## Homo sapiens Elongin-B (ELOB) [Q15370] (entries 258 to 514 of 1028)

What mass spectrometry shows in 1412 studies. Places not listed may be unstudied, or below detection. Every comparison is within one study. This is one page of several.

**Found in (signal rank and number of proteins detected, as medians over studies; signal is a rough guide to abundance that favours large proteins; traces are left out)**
- JeKo-1 cells | #980 of 5500 (1 study)
- SK-N-SH cells | #760 of 3300 (1 study)
- LNCaP cells | #940 of 5000 (8 studies, middle half 600 to 1000)
- OVSAHO cells | #940 of 5000 (1 study)
- iPSC-derived cardiomyocytes | #1000 of 6000 (7 studies, 430 to 1500)
- Capan-2 cells | #650 of 2400 (3 studies, 630 to 1100)
- neural retina | #380 of 810 (1 study)
- A549 cells (Homo sapiens with Influenza B virus) | #980 of 5300 (1 study)
- COR-L24 cells | #1200 of 8500 (1 study)
- BeWo b30 cells | #850 of 4000 (1 study)
- MelJuSo cells | #950 of 5000 (2 studies, 850 to 1100)
- ChiPS4 cells | #830 of 3900 (1 study)
- HSMM-C3 cells | #860 of 4100 (1 study)
- THP-1 cells (Homo sapiens with Semliki Forest virus) | #940 of 4900 (1 study)
- MDA-MB-415 cells | #860 of 4000 (1 study)
- skin-derived mast cells | #860 of 4100 (1 study)
- neuroepithelial stem cells | #770 of 3200 (1 study)
- lentoid bodies | #1300 of 8700 (1 study)
- U937 cells | #990 of 5400 (6 studies, 790 to 1700)
- ovarian tumor | #1200 of 7300 (3 studies, 1000 to 1200)
- ALL-SIL cells | #780 of 3300 (1 study)
- THP-1 cells | #900 of 4400 (19 studies, middle half 690 to 1100)
- DLD-1 cells | #840 of 3800 (9 studies, middle half 730 to 1000)
- Huh7 cells (Homo sapiens with Severe acute respiratory syndrome coronavirus 2) | #1000 of 5900 (2 studies, 780 to 1300)
- P12-ICHIKAWA cells | #780 of 3300 (1 study)
- limbal epithelial stem cells | #870 of 4100 (1 study)
- middle temporal gyrus | #780 of 3200 (1 study)
- HFF-1 cells | #930 of 4700 (4 studies, 730 to 1100)
- GSC456 glioblastoma stem cells | #1100 of 7000 (1 study)
- MIA PaCa-2 cells | #980 of 5100 (13 studies, middle half 690 to 1300)
- medulloblastoma | #1200 of 7700 (2 studies, 940 to 1500)
- NB1 cells | #1300 of 8300 (2 studies, 400 to 2100)
- ECRF24 cells | #790 of 3300 (1 study)
- platelets | #790 of 3300 (6 studies, 520 to 1100)
- MDA-MB-436 cells | #560 of 1600 (1 study)
- bronchial epithelial cells (Homo sapiens with Severe acute respiratory syndrome coronavirus 2) | #1000 of 5400 (1 study)
- SK-N-SH cells (Homo sapiens with Japanese encephalitis virus) | #780 of 3200 (1 study)
- OCI-AML5 cells | #1100 of 5900 (1 study)
- KG-1a cells | #1100 of 6000 (1 study)
- PNT1A cells | #1000 of 5300 (1 study)
- MOLT-4 cells | #1000 of 5600 (2 studies, 970 to 1100)
- sensorimotor cortex | #790 of 3200 (1 study)
- hTERT RPE-1 cells | #1200 of 7100 (3 studies, 960 to 1900)
- T24 cells | #920 of 4400 (4 studies, 700 to 1600)
- H441 cells | #1200 of 7600 (3 studies, 650 to 1400)
- pancreatic ductal adenocarcinoma cells | #530 of 1400 (1 study)
- OCI-Ly1 cells | #1200 of 7900 (1 study)
- PLB-985 cells | #1100 of 5900 (1 study)
- H1944 cells | #720 of 2700 (1 study)
- bronchial epithelial cells | #950 of 4600 (2 studies, 950 to 960)
- prostate cancer cells | #1200 of 7100 (3 studies, 1100 to 1400)
- NCI-H660 cells | #1400 of 9500 (1 study)
- HT-1080 cells | #1000 of 5000 (5 studies, 790 to 1400)
- pericytes | #1100 of 6500 (1 study)
- dermal fibroblasts | #1000 of 5300 (10 studies, middle half 720 to 1300)
- naive T cells | #1000 of 5400 (1 study)
- A549 cells (Homo sapiens with Severe acute respiratory syndrome coronavirus 2) | #900 of 4100 (4 studies, 630 to 1100)
- femoral artery | #860 of 3600 (1 study)
- Hs 766T cells | #690 of 2400 (2 studies, 690 to 700)
- NB4 cells | #990 of 4900 (2 studies, 930 to 1100)
- cerebral cortex | #1000 of 5500 (5 studies, 670 to 1300)
- iPSC-derived astrocytes | #1200 of 6900 (3 studies, 1100 to 1200)
- KG-1 cells | #1100 of 6000 (1 study)
- ML-2 cells | #1100 of 5800 (1 study)
- A431/CCKBR cells | #850 of 3500 (1 study)
- epidermis of skin equivalent | #870 of 3700 (1 study)
- type 2 skeletal muscle fibers | #620 of 1900 (1 study)
- brain microvascular endothelial cells | #1000 of 4900 (5 studies, 950 to 1400)
- high-grade glioma | #840 of 3500 (2 studies, 800 to 880)
- Expi293F cells | #840 of 3400 (1 study)
- tumor-associated macrophages | #980 of 4700 (2 studies, 920 to 1000)
- low-grade serous ovarian cancer cells | #840 of 3400 (1 study)
- hepatic stellate cells | #1200 of 6400 (1 study)
- glomerulus | #780 of 2900 (2 studies, 600 to 960)
- SiHa cells (Homo sapiens with Human papillomavirus type 16) | #910 of 3900 (1 study)
- hepatic progenitor cells | #840 of 3400 (1 study)
- SK-N-SH cells (Homo sapiens with West Nile virus) | #820 of 3200 (1 study)
- mesenchymal stem cells | #1000 of 4800 (4 studies, 850 to 1500)
- PSN1 cells | #1400 of 8900 (1 study)
- NIH:OVCAR-3 cells | #1000 of 4900 (1 study)
- hESC-derived organoids | #1200 of 7200 (1 study)
- bronchial epithelial cells (Homo sapiens with Severe acute respiratory syndrome-related coronavirus) | #1100 of 5400 (1 study)
- HPAC cells | #720 of 2400 (3 studies, 530 to 760)
- RPTEC/TERT1 cells | #850 of 3300 (2 studies)
- intestinal organoid monolayers (Homo sapiens with microbial community) | #1200 of 6300 (1 study)
- cholangiocytes | #1300 of 7500 (1 study)
- A549-ACE2 cells (Homo sapiens with Severe acute respiratory syndrome coronavirus 2) | #1100 of 5700 (3 studies, 760 to 1700)
- KGN cells | #950 of 4100 (3 studies, 900 to 1600)
- Ramos cells | #990 of 4500 (5 studies, 540 to 1600)
- HSB-2 cells | #850 of 3300 (1 study)
- jejunal mucosa | #1200 of 6400 (1 study)
- low-grade serous ovarian carcinoma cell lines | #1100 of 5500 (1 study)
- HK-2 cells | #1000 of 4600 (2 studies, 780 to 1200)
- AGS cells | #1100 of 5300 (3 studies, 350 to 1100)
- bone marrow leukemic blasts | #690 of 2200 (1 study)
- HFFF-TERT fibroblasts | #1200 of 6900 (2 studies, 770 to 1700)
- SET-2 cells | #1100 of 5900 (1 study)
- SUM159PT cells | #1100 of 5600 (5 studies, 300 to 2700)
- THP-1 macrophages | #940 of 4000 (10 studies, middle half 660 to 1200)
- hepatocyte-like cells | #860 of 3300 (1 study)
- ME-1 cells | #1100 of 5800 (1 study)
- OECM-1 cells | #1200 of 6700 (1 study)
- CCRF-CEM cells | #900 of 3600 (1 study)
- WaGa cells (Homo sapiens with Merkel cell polyomavirus) | #970 of 4200 (1 study)
- melanoma | #1300 of 7300 (3 studies, 700 to 2200)
- HEK293A cells | #990 of 4400 (1 study)
- pheochromocytoma cells | #900 of 3600 (1 study)
- LX-2 cells | #1300 of 7300 (2 studies, 640 to 1900)
- Huh7 cells (Homo sapiens with SARS coronavirus) | #1200 of 6500 (1 study)
- menstrual blood-derived mesenchymal stem cells | #540 of 1300 (1 study)
- foreskin fibroblasts | #820 of 3000 (3 studies, 820 to 1500)
- HL-60 cells | #1000 of 4600 (6 studies, 240 to 1800)
- THP-1 cells (Homo sapiens with Mycobacterium marinum) | #830 of 3100 (1 study)
- podocytes | #750 of 2400 (1 study)
- HFFF-TERT fibroblasts (Homo sapiens with Vaccinia virus) | #1300 of 6900 (2 studies, 850 to 1700)
- Huh7 cells (Homo sapiens with MERS coronavirus) | #1300 of 6900 (1 study)
- HAP1 cells | #1300 of 7000 (11 studies, middle half 670 to 1500)
- amygdala | #630 of 1700 (1 study)
- OE19 cells | #870 of 3200 (1 study)
- skin fibroblasts | #980 of 4100 (8 studies, middle half 600 to 1200)
- CD4+CCR6+ T cells | #1100 of 5000 (1 study)
- air-liquid interface bronchial epithelial cultures (Homo sapiens with Rhinovirus C) | #670 of 1900 (1 study)
- induced pluripotent stem cells | #1300 of 7000 (20 studies, middle half 750 to 1700)
- NCI-H1650 cells | #890 of 3300 (1 study)
- cardiac microtissue | #880 of 3300 (1 study)
- HPNE cells | #1100 of 4900 (1 study)
- aortic valve | #950 of 3800 (1 study)
- breast cell lines | #750 of 2300 (1 study)
- differentiated neurons | #880 of 3200 (1 study)
- mesangial cells | #1300 of 6800 (1 study)
- liver sinusoidal endothelial cells | #1300 of 6800 (1 study)
- pancreatic tumor epithelium | #880 of 3200 (1 study)
- triple-negative breast cancer cells | #740 of 2300 (1 study)
- tear fluid and conjunctival cells | #510 of 1100 (1 study)
- glomeruli | #980 of 4000 (2 studies, 910 to 1100)
- astrocytes | #980 of 4000 (3 studies, 920 to 1100)
- RPE1 cells | #860 of 3000 (5 studies, 750 to 2600)
- HFF-1 cells (Homo sapiens with Human betaherpesvirus 5) | #1100 of 5100 (1 study)
- type 1 skeletal muscle fibers | #680 of 1900 (1 study)
- SNU-475 cells | #500 of 1000 (1 study)
- colorectal cancer organoids | #1200 of 6200 (3 studies, 750 to 1400)
- right atrial appendage | #980 of 3900 (1 study)
- EGI-1 cells | #1200 of 5800 (1 study)
- Caco-2 cells | #1100 of 4900 (6 studies, 980 to 2200)
- iPSC-derived neurons | #1300 of 6900 (5 studies, 730 to 2600)
- T cells | #920 of 3300 (4 studies, 430 to 1200)
- CFPAC-1 cells | #740 of 2200 (2 studies, 670 to 810)
- MDA-MB-231 cells | #1000 of 4200 (37 studies, middle half 870 to 1600)
- bone marrow mesenchymal stem cells | #850 of 2900 (2 studies, 790 to 910)
- HaCaT cells (Homo sapiens with Human alphaherpesvirus 1) | #1200 of 5800 (1 study)
- MCF10A cells | #1100 of 4500 (10 studies, middle half 830 to 1200)
- HaCaT cells | #910 of 3200 (8 studies, middle half 830 to 1000)
- neural stem cell spheroids | #820 of 2600 (1 study)
- iPSC-derived astrocytes (Homo sapiens with JC polyomavirus) | #1400 of 7600 (1 study)
- patient-derived tumoroids | #1300 of 6600 (1 study)
- PEER cells | #940 of 3400 (1 study)
- pluripotent stem cells | #1200 of 5600 (1 study)
- peripheral blood mononuclear cells | #1300 of 5900 (5 studies, 710 to 2100)
- HCA2 fibroblasts | #720 of 2000 (1 study)
- A375R cells | #1200 of 5600 (1 study)
- kidney tubular epithelial cells | #1600 of 9200 (1 study)
- Purkinje cells | #960 of 3400 (1 study)
- intestinal epithelial cell monolayers | #1200 of 5500 (1 study)
- head and neck squamous cell carcinoma tumor | #1600 of 9200 (1 study)
- right ventricle myocardium | #850 of 2600 (1 study)
- LN-229 cells | #740 of 2000 (2 studies, 230 to 1200)
- MO3.13 cells | #820 of 2400 (2 studies, 620 to 1000)
- memory T cells | #1200 of 5500 (1 study)
- H9 embryonic stem cells | #1100 of 4600 (1 study)
- cartilage chondrocytes | #930 of 3100 (1 study)
- HD-MB03 cells | #1100 of 4300 (2 studies)
- dermal lymphatic endothelial cells | #1200 of 4600 (1 study)
- MOLT-16 cells | #990 of 3400 (1 study)
- iPSC-derived cardiac cells | #1400 of 6800 (1 study)
- fibroblasts (Homo sapiens with human cytomegalovirus) | #1400 of 6600 (1 study)
- kidney tubulointerstitium | #1400 of 6800 (1 study)
- prostate | #1200 of 4700 (2 studies, 1100 to 1200)
- subcutaneous adipose tissue | #810 of 2200 (3 studies, 770 to 1400)
- LS180 cells | #1800 of 11000 (1 study)
- melanoma tumor | #890 of 2700 (1 study)
- vertebra | #1300 of 5700 (1 study)
- C1R cells | #810 of 2200 (1 study)
- Ewing sarcoma xenograft tumors (Homo sapiens with Mus musculus) | #1300 of 5600 (1 study)
- ERα-CALUX cells | #1200 of 4700 (1 study)
- Caco-2 cells (Homo sapiens with Severe acute respiratory syndrome coronavirus 2) | #1200 of 5100 (4 studies, 1100 to 2000)
- A549-hACE2 cells | #1400 of 6700 (1 study)
- keratinocytes | #1100 of 4200 (5 studies, 470 to 2200)
- Hs68 cells | #580 of 1200 (1 study)
- hippocampus | #1100 of 4100 (4 studies, 760 to 1500)
- WPMY-1 cells | #960 of 3100 (1 study)
- BT40 cells | #1200 of 4600 (1 study)
- amnion | #800 of 2100 (1 study)
- HGEK-16 gingival keratinocytes (Homo sapiens with Aggregatibacter aphrophilus with Aggregatibacter actinomycetemcomitans) | #1000 of 3300 (1 study)
- HMy2.C1R cells | #1500 of 7700 (1 study)
- HGEK-16 gingival keratinocytes (Homo sapiens with Aggregatibacter aphrophilus) | #1000 of 3300 (1 study)
- GP2d cells | #1400 of 6200 (1 study)
- pancreatic neuroendocrine neoplasm | #1500 of 7000 (1 study)
- A549-hACE2 cells (Homo sapiens with Severe acute respiratory syndrome coronavirus 2) | #1400 of 6700 (1 study)
- adrenal gland | #1400 of 6300 (3 studies, 900 to 2700)
- ACH-3P cells | #890 of 2600 (1 study)
- SK-MEL-2 cells | #1400 of 6600 (1 study)
- lens | #520 of 880 (2 studies, 430 to 610)
- occipital cortex | #1100 of 3800 (1 study)
- bone marrow | #1100 of 3800 (2 studies)
- colorectal tumor | #1100 of 4000 (5 studies, 740 to 2000)
- NT2-D1 cells | #1200 of 4800 (1 study)
- MNT-1 cells | #1300 of 5800 (2 studies, 330 to 2400)
- HepG2 cells | #1400 of 5800 (21 studies, middle half 880 to 1700)
- heart | #1000 of 3500 (4 studies, 900 to 1700)
- SCC-25 cells | #1000 of 3300 (1 study)
- LS1034 cells | #1600 of 7900 (1 study)
- BT-474 cells | #1400 of 5800 (4 studies, 830 to 2700)
- LS174T cells | #1200 of 4700 (2 studies, 1000 to 1400)
- HEL92.1.7 cells | #1400 of 5800 (1 study)
- organotypic epidermis | #1500 of 6700 (1 study)
- WM-266-4 cells | #890 of 2500 (1 study)
- pancreatic islets | #1200 of 4700 (3 studies, 1100 to 1500)
- SW48 cells | #1000 of 3400 (1 study)
- skeletal muscle | #840 of 2200 (15 studies, middle half 710 to 1100)
- MKN cells | #850 of 2200 (1 study)
- VCaP cells | #1400 of 6300 (2 studies, 1300 to 1600)
- myotubes | #1100 of 3500 (2 studies, 960 to 1200)
- olfactory bulb | #1000 of 3000 (2 studies, 950 to 1100)
- nasal epithelium ALI culture | #1200 of 4300 (1 study)
- placenta | #730 of 1600 (1 study)
- ovarian carcinoma | #1200 of 4400 (1 study)
- MRC-5 cells | #1100 of 3500 (3 studies, 820 to 2300)
- H4 neuroglioma cells | #1100 of 3500 (1 study)
- intestine | #850 of 2200 (1 study)
- liver spheroids | #1400 of 5900 (1 study)
- brain | #1300 of 4700 (5 studies, 640 to 2100)
- cancer-associated fibroblasts | #1500 of 6700 (2 studies, 1200 to 1800)
- umbilical cord blood | #860 of 2200 (1 study)
- red blood cells | #560 of 930 (1 study)
- gingival crevicular fluid | #550 of 880 (1 study)
- myoblasts (Homo sapiens with Zika virus) | #1100 of 3300 (1 study)
- HPB-ALL cells | #1100 of 3200 (1 study)
- BT-549 cells | #1400 of 5900 (4 studies, 660 to 2600)
- retina | #1200 of 4100 (2 studies, 800 to 1600)
- substantia nigra | #1100 of 3200 (4 studies, 340 to 3000)
- glioblastoma cells | #1100 of 3600 (5 studies, 540 to 3400)
- iPSC-derived macrophages | #1300 of 4500 (4 studies, 830 to 3300)
- SNU-423 cells | #1500 of 6600 (1 study)
- LOUCY cells | #1100 of 3600 (1 study)
- meibomian gland carcinoma cells | #1200 of 3800 (1 study)
- A549 cells (Homo sapiens with Human adenovirus C serotype 5) | #1400 of 5600 (1 study)
- RC-K8 cells | #1700 of 7800 (1 study)
- HGEK-16 gingival keratinocytes (Homo sapiens with Aggregatibacter actinomycetemcomitans) | #1100 of 3300 (1 study)
- lung | #1000 of 3100 (9 studies, middle half 880 to 1300)
- thymus | #1000 of 3100 (1 study)
- iPSC-derived myoblasts | #1400 of 5700 (1 study)
- dentate gyrus | #1300 of 4900 (1 study)
- enteroids | #1500 of 6300 (1 study)
- iPSC-derived cortical neurons | #1400 of 5500 (2 studies, 680 to 2100)
- HFF-1 cells (Homo sapiens with Monkeypox virus) | #1000 of 3000 (1 study)
- ARPE-19 cells | #1500 of 6600 (2 studies, 780 to 2300)
- esophagus | #1300 of 4600 (4 studies, 870 to 1600)